**Cp36 (Chorion protein S36), Drosophila melanogaster**

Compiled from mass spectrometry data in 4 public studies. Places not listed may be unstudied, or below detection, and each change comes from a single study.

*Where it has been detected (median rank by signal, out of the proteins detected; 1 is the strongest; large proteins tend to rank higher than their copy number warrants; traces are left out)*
* whole body [no. 150 of 3100 (1 study)]
* preblastoderm embryo extract [no. 1100 of 2500 (1 study)]

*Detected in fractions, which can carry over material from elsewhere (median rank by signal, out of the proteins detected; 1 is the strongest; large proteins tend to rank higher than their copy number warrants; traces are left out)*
* embryo, nucleus [no. 680 of 3600 (1 study)]

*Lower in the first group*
* Lsp2 RNAi vs lacZ RNAi control [adult female Drosophila melanogaster at day 4]: 1.6-fold (n=6)